PF3D7_1323600 (Uncharacterized protein), Plasmodium falciparum

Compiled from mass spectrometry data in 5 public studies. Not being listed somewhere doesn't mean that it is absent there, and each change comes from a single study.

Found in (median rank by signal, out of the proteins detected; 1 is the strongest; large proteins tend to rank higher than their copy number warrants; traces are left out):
• asexual blood stage (Plasmodium falciparum with Homo sapiens) | #600 of 5900 (1 study)
• gametocytes | #840 of 4300 (1 study)
• cultured cells | #920 of 3800 (2 studies, 680 to 1200)
• cultured cells (Plasmodium falciparum with Homo sapiens) | #1200 of 2500 (1 study)

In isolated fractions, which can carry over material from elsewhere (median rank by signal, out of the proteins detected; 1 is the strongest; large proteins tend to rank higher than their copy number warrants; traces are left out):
• gametocytes, 25-35% sucrose fraction | #210 of 1600 (1 study)
• gametocytes, 35-45% sucrose fraction | #290 of 1700 (1 study)
• gametocytes, 45-60% sucrose fraction | #430 of 1700 (1 study)